Chlorocebus sabaeus Component of oligomeric golgi complex 7 (COG7)

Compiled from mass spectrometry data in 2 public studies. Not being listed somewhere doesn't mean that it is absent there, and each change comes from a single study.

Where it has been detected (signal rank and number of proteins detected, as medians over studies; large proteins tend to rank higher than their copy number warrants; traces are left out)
Vero E6 cells [no. 2000 of 6100 (1 study)]
Vero E6 cells (Chlorocebus sabaeus with Severe acute respiratory syndrome coronavirus 2) [no. 2200 of 6100 (1 study)]
COS-7 cells [no. 4200 of 7900 (1 study)]